Title: Zbtb18 – Zinc finger and BTB domain-containing protein 18 in Rattus norvegicus

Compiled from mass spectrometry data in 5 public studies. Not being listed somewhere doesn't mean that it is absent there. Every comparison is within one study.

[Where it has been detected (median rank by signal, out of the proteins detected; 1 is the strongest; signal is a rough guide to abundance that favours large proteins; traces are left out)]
cerebellum molecular layer; rank 1600 of 5100 (1 study)
cerebellar white matter; rank 2700 of 4900 (1 study)
cortical neurons; rank 2800 of 4700 (1 study)
hippocampus; rank 4600 of 8000 (3 studies, 2400 to 5100)

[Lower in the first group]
hippocampus of 8.5-month-old male rats; NHE6 knockout vs wild type: 1.5-fold (n=7)